TBC1D2B, TBC1 domain family member 2B in Sus scrofa

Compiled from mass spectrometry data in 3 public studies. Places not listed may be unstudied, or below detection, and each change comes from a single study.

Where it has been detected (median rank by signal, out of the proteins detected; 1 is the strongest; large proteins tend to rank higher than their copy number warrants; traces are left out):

* lung [#2400 of 4600 (1 study)]
* endometrium [#2800 of 5100 (1 study)]
* lung [#3300 of 6100 (1 study)]